# PS 17:0_22:4

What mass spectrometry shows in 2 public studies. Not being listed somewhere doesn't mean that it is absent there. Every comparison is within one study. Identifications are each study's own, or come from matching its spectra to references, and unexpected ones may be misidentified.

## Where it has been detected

• MIA PaCa-2 cells (Homo sapiens)	1 study
• bone marrow-derived macrophages (Mus musculus)	1 study

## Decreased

• bone marrow-derived macrophages from mice | LPS plus IFNγ vs untreated | 7.9× (n=4)